26S proteasome non-ATPase regulatory subunit 11 (psmd11.S), Xenopus laevis [A0A1L8EL57]

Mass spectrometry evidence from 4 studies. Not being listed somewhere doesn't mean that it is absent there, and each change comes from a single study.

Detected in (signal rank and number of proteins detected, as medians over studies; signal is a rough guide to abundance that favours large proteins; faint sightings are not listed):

* oocytes — rank 150 of 5100 (1 study)
* D11 blastomere — rank 270 of 430 (1 study)
* animal cap blastomeres — rank 400 of 740 (1 study)

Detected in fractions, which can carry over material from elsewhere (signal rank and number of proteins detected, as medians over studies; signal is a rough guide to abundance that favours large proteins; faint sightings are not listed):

* egg extract, sucrose gradient fraction — rank 230 of 2000 (1 study)